Title: MGAL_10B050832 NADH dehydrogenase [ubiquinone] flavoprotein 1, mitochondrial, Mytilus galloprovincialis

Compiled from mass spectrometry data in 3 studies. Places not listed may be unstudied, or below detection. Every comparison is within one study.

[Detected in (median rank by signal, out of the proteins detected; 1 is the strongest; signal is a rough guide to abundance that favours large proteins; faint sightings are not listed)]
- oocytes [no. 170 of 2700 (1 study)]
- gill [no. 720 of 3600 (1 study)]
- hemocytes [no. 670 of 1100 (1 study)]